# RBM14 (RNA binding motif protein 14) in Sus scrofa [A0A287B401]

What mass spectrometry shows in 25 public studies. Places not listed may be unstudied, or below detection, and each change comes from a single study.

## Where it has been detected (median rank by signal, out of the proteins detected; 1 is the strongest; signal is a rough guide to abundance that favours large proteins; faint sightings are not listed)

- airway leukocytes | rank 380 of 2400 (1 study)
- granulosa cells | rank 530 of 3700 (2 studies, 270 to 800)
- lung | rank 480 of 2800 (2 studies, 190 to 760)
- IPEC-J2 cells (Sus scrofa with Salmonella enterica) | rank 420 of 2100 (1 study)
- IPEC-J2 cells | rank 460 of 2000 (1 study)
- endometrium | rank 760 of 5100 (1 study)
- pancreatic ductal organoids | rank 980 of 8300 (1 study)
- peripheral blood mononuclear cells | rank 620 of 2800 (1 study)
- lung | rank 800 of 4200 (2 studies, 430 to 1200)
- lung lower lobe | rank 720 of 3200 (1 study)
- pancreas | rank 1000 of 6500 (2 studies, 830 to 1200)
- anterior pituitary cells | rank 1000 of 6400 (1 study)
- lung upper lobe | rank 750 of 2900 (1 study)
- cecum | rank 910 of 3500 (1 study)
- proximal colon | rank 900 of 3500 (1 study)
- duodenum | rank 900 of 3500 (1 study)
- liver | rank 1200 of 3700 (2 studies, 1100 to 1200)
- longissimus dorsi muscle | rank 1400 of 5100 (1 study)
- glomerulus | rank 760 of 1400 (1 study)
- heart left ventricle | rank 1200 of 3500 (1 study)
- jejunum | rank 1200 of 3500 (1 study)
- right ventricle | rank 1500 of 5000 (1 study)
- right atrium | rank 1500 of 5200 (1 study)
- left ventricle | rank 1600 of 5000 (1 study)
- left atrium | rank 1700 of 5200 (1 study)
- kidney | rank 1600 of 3300 (1 study)
- ileum | rank 1600 of 3300 (1 study)
- cerebral cortex | rank 2100 of 4600 (1 study)
- artery | rank 1500 of 2100 (1 study)
- distal colon | rank 1800 of 3200 (1 study)
- stomach pylorus | rank 1900 of 3000 (1 study)
- caudate nucleus | rank 2500 of 5100 (1 study)
- pituitary gland | rank 3100 of 6400 (1 study)

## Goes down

- 6 months vs 0 months old, large-body Lijiang pigs [longissimus dorsi muscle of large-body Lijiang pigs]: 1.7× (n=3)
- 6 months vs 0 months old, small-body Lijiang pigs [longissimus dorsi muscle of small-body Lijiang pigs]: 1.6× (n=3)